# Mus musculus Pre-mRNA cleavage complex 2 protein Pcf11 (Pcf11)

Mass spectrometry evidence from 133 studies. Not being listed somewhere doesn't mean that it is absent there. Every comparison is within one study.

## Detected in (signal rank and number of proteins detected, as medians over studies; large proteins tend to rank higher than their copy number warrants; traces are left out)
lymph node T cells: no. 1300 of 7000 (1 study)
Hepa 1-6 cells: no. 1600 of 7800 (1 study)
MH22a cells: no. 1900 of 6300 (1 study)
Th2 cells: no. 2200 of 7200 (2 studies, 1600 to 2800)
blood progenitor cells: no. 2300 of 8300 (1 study)
B cells: no. 2000 of 6000 (3 studies, 1500 to 2400)
activated B cells: no. 2300 of 7800 (2 studies, 2200 to 2400)
ML-1 cells: no. 2300 of 7000 (1 study)
spleen B cells: no. 2200 of 5900 (2 studies, 1900 to 2500)
induced regulatory T cells: no. 1800 of 3800 (1 study)
femur: no. 2300 of 6200 (1 study)
cytotoxic T cells: no. 2500 of 6600 (5 studies, 1100 to 3400)
immortalized bone marrow-derived macrophages: no. 2200 of 5100 (1 study)
bone marrow inflammatory monocytes: no. 2500 of 6700 (1 study)
hepatoma cells: no. 3100 of 8600 (1 study)
Th17 cells: no. 2700 of 6000 (1 study)
pluripotent stem cells: no. 2900 of 7000 (1 study)
pelvis: no. 2700 of 6100 (1 study)
liver: no. 2800 of 6500 (10 studies, middle half 2400 to 4200)
KP-1 cells: no. 2100 of 3600 (1 study)
CD4+ T cells: no. 3000 of 7100 (5 studies, 1800 to 3600)
forearm bone: no. 2900 of 6400 (1 study)
naive CD8+ T cells: no. 2500 of 4700 (2 studies, 2300 to 2700)
bone marrow-derived macrophages: no. 3100 of 7100 (2 studies, 3000 to 3200)
T cells: no. 3000 of 6800 (2 studies, 2400 to 3700)
anterior presomitic mesoderm: no. 3200 of 7500 (1 study)
spleen: no. 3200 of 7500 (3 studies, 2100 to 5100)
spinal cord macrophages: no. 3400 of 8400 (1 study)
KPK cells: no. 2300 of 3700 (1 study)
MIN6 cells: no. 3400 of 8300 (1 study)
posterior presomitic mesoderm: no. 3300 of 7400 (1 study)
glomeruli: no. 3900 of 9700 (1 study)
CD8+ T cells: no. 3200 of 6800 (7 studies, 1500 to 3700)
Ba/F3 cells: no. 2900 of 5300 (2 studies, 2500 to 3400)
embryonic fibroblasts: no. 3300 of 6800 (5 studies, 2000 to 3900)
somites: no. 3500 of 7500 (1 study)
testis: no. 3400 of 7200 (5 studies, 1700 to 5000)
brown adipose tissue: no. 3000 of 5300 (1 study)
hepatocytes: no. 3500 of 7100 (2 studies, 3400 to 3600)
preMegE bone marrow progenitors: no. 2700 of 4200 (1 study)
intestinal epithelial cells: no. 3600 of 7300 (1 study)
microglia: no. 3500 of 6700 (4 studies, 2900 to 4200)
embryonic stem cells: no. 3000 of 5100 (12 studies, middle half 2900 to 3100)
preCFU-E bone marrow progenitors: no. 2900 of 4400 (1 study)
head: no. 3300 of 5800 (1 study)
embryo: no. 3300 of 5700 (1 study)
mast cells: no. 3600 of 6600 (1 study)
kidney: no. 4100 of 8700 (2 studies, 3700 to 4600)
neocortex: no. 3200 of 5100 (1 study)
cortical neurons: no. 4100 of 8600 (1 study)
hippocampus: no. 4100 of 8400 (1 study)
AML cells: no. 3400 of 5600 (1 study)
thymus: no. 4000 of 8000 (1 study)
heart: no. 3200 of 4900 (1 study)
podocytes: no. 3900 of 7400 (1 study)
gastruloids: no. 3300 of 5000 (1 study)
NIH-3T3 cells: no. 3800 of 6800 (2 studies, 3000 to 4600)
pancreatic cancer cells: no. 4000 of 7100 (1 study)
brain: no. 3500 of 5600 (4 studies, 120 to 5600)
N9 microglia: no. 3800 of 6300 (1 study)
NSC-34 cells: no. 3800 of 6300 (1 study)
embryonic cerebral cortex: no. 3800 of 6200 (2 studies, 3700 to 3800)
astrocytes: no. 3900 of 6200 (1 study)
spinal cord neural stem cells: no. 3700 of 5400 (1 study)
lung: no. 4000 of 6300 (3 studies, 3800 to 5900)
neural progenitor cells: no. 4200 of 6300 (1 study)
retina: no. 4100 of 6100 (3 studies, 2500 to 4200)
CGR8 cells: no. 4200 of 6000 (1 study)
pancreas: no. 5000 of 7900 (1 study)
ovary: no. 5100 of 7900 (1 study)
IMG microglial cells: no. 5100 of 7700 (2 studies, 4800 to 5300)
C2C12 cells: no. 4900 of 7200 (1 study)
fibroblasts: no. 5200 of 7900 (1 study)
colon: no. 5600 of 8800 (1 study)
striatum: no. 5600 of 8800 (1 study)
primary neurons: no. 5700 of 9200 (1 study)
cerebral cortex: no. 5800 of 8600 (1 study)

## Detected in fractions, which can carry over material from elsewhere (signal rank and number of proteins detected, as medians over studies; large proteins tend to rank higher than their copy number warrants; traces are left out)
pachytene/diplotene/diakinesis spermatocytes, chromatin: no. 500 of 2000 (1 study)
embryonic stem cells, nuclear extract: no. 890 of 3800 (1 study)
embryonic stem cells, chromatin: no. 920 of 3400 (4 studies, 560 to 1000)
early differentiated embryonic stem cells, chromatin: no. 1000 of 4200 (1 study)
embryonic stem cells, nucleus: no. 900 of 3100 (1 study)
pluripotent stem cells, chromatin: no. 1300 of 5600 (1 study)
epiblast stem cells, chromatin: no. 1200 of 4000 (1 study)
bone marrow, membranes: no. 2100 of 8900 (1 study)

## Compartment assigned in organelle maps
nuclear pore complex/nuclear: primary neurons

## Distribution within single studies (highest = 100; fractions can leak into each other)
microglia 100, BV-2 cells 22, cultured microglia 6

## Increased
brain of C57BL/6J mice; 4 weeks vs 1 week of age: 2.2× (n=9)
intestinal epithelial cells isolated from the colon of mice; wild-type Citrobacter rodentium infection vs uninfected: 1.4× (n=2)
macrophages differentiated in culture from mouse Hoxb8 progenitors with M-CSF; LPS (100 ng/ml, 24 h) vs untrained: 1.6× (n=4)

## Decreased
primary B cells from mouse lymph nodes, activated in culture; LPS + IL-4 stimulation vs naive: 1.7× (n=3)
membrane fraction of bone marrow cells from INR leukemic mice co-cultured with bone marrow endothelial cells; Compound 27 Elovl1 inhibitor (7 days) vs vehicle: 2× (n=3)
kidney of C57BL/6J mice; 4 weeks vs 1 week of age: 2× (n=10)

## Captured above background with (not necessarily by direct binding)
nucleic acid affinity pull-downs from lysates of mouse RAW 264.7 macrophages; 5' triphosphate ssRNA vs 5' hydroxyl ssRNA: quantified only in ssRNA-PPP (n=4)
nucleic acid affinity pull-downs from lysates of mouse RAW 264.7 macrophages; 5' triphosphate dsRNA vs 5' hydroxyl dsRNA: 7400× (n=4)
anti-KLF5 and control IgG immunoprecipitations from mouse trophoblast stem cells; KLF5 antibody pull-down vs IgG control: quantified only in TSC KLF5 (n=3)

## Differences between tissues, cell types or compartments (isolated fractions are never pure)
Mus musculus nuclear extract; kidney vs liver, ZT4: 1.7× lower (n=3)

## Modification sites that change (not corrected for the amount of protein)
S1491 phosphorylation (G3X9Z4): mouse Ba/F3 pro-B cells expressing JAK2; ruxolitinib and EPO vs EPO alone, wild-type JAK2: 2.3× lower (n=4)
S1518 phosphorylation (G3X9Z4): mouse 3T3-L1 adipocytes differentiated in culture; insulin (100 nM, 10 min) vs no insulin, in dexamethasone-treated cells: 1.5× higher (n=4)
S1518 phosphorylation (G3X9Z4): mouse 3T3-L1 adipocytes differentiated in culture; antimycin A vs untreated, both insulin-stimulated: 1.5× lower (n=4)
S1518 phosphorylation (G3X9Z4): mouse Ba/F3 pro-B cells expressing JAK2; JAK2 V617F vs wild-type JAK2, both untreated: 1.9× lower (n=4)
S1518 phosphorylation (G3X9Z4): mouse Ba/F3 pro-B cells expressing JAK2; EPO vs untreated, wild-type JAK2: 1.5× lower (n=4)
S369 phosphorylation (G3X9Z4): mouse 3T3-L1 adipocytes differentiated in culture; dexamethasone vs untreated, both insulin-stimulated: 1.9× lower (n=4)
S369 phosphorylation (G3X9Z4): mouse Ba/F3 pro-B cells expressing JAK2; EPO vs untreated, wild-type JAK2: 4.3× lower (n=4)
S371 phosphorylation (G3X9Z4): mouse Ba/F3 pro-B cells expressing JAK2; EPO vs untreated, wild-type JAK2: 1.6× lower (n=4)
S373 phosphorylation (G3X9Z4): mouse Ba/F3 pro-B cells expressing JAK2; EPO vs untreated, wild-type JAK2: 1.6× lower (n=4)
S488 phosphorylation (G3X9Z4): mouse Ba/F3 cells expressing FLT3-ITD with the insertion in the juxtamembrane domain; quizartinib (24 h) vs untreated: 3× lower (n=4)
S490 phosphorylation (G3X9Z4): mouse Ba/F3 pro-B cells expressing JAK2; EPO vs untreated, wild-type JAK2: 1.6× lower (n=4)
S490 phosphorylation (G3X9Z4): mouse Ba/F3 pro-B cells expressing JAK2; ruxolitinib and EPO vs EPO alone, wild-type JAK2: 1.6× higher (n=4)
S510 phosphorylation (G3X9Z4): mouse Ba/F3 pro-B cells expressing JAK2; JAK2 V617F vs wild-type JAK2, both untreated: 2× higher (n=4)
S510 phosphorylation (G3X9Z4): mouse Ba/F3 pro-B cells expressing JAK2; ruxolitinib and EPO vs EPO alone, wild-type JAK2: 1.5× higher (n=4)
S645 phosphorylation (G3X9Z4): mouse 3T3-L1 adipocytes differentiated in culture; insulin (100 nM, 10 min) vs no insulin, in control cells: quantified only in control insulin (n=6)
S645 phosphorylation (G3X9Z4): mouse 3T3-L1 adipocytes differentiated in culture; insulin (100 nM, 10 min) vs no insulin, in MPQ-treated cells: quantified only in MPQ insulin (n=4)
S645 phosphorylation (G3X9Z4): mouse 3T3-L1 adipocytes differentiated in culture; dexamethasone vs untreated, both insulin-stimulated: 1.5× lower (n=4)
S645 phosphorylation (G3X9Z4): mouse 3T3-L1 adipocytes differentiated in culture; TNF vs untreated, both insulin-stimulated: 2× lower (n=4)
S645 phosphorylation (G3X9Z4): mouse 3T3-L1 adipocytes differentiated in culture; antimycin A vs untreated, both insulin-stimulated: 2.3× lower (n=4)
S777 phosphorylation (G3X9Z4): Erk1-knockout, Erk2-null mouse embryonic stem cells expressing analogue-sensitive Erk2 Q103A and inducible cRAF-ErT2; 4OHT induction of cRAF-ErT2 (2 h) vs non-induced, both with DMSO: 1.7× higher (n=3)
S777 phosphorylation (G3X9Z4): Erk1-knockout, Erk2-null mouse embryonic stem cells expressing analogue-sensitive Erk2 Q103A and inducible cRAF-ErT2; 1-NM-PP1 vs DMSO pretreatment, both with 4OHT induction: 1.8× lower (n=3)
T785 phosphorylation (G3X9Z4): ULK1/ULK2 double knockout mouse embryonic fibroblasts; HBSS starvation (1 h) vs fed DMEM, in ULK1-re-expressing cells: 1.7× lower (n=5)